**V-type proton ATPase subunit C 1-B (atp6v1c1b) in Danio rerio [Q5XIY6]**

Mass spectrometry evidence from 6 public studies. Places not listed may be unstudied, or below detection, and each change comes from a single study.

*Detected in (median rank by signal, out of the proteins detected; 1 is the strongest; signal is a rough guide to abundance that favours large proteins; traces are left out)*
* brain: rank 170 of 800 (1 study)
* retina: rank 490 of 1300 (1 study)
* larval trunk: rank 1400 of 5700 (1 study)
* larva: rank 1900 of 6000 (1 study)
* eye: rank 1800 of 2700 (1 study)
* embryo: rank 3600 of 7700 (1 study)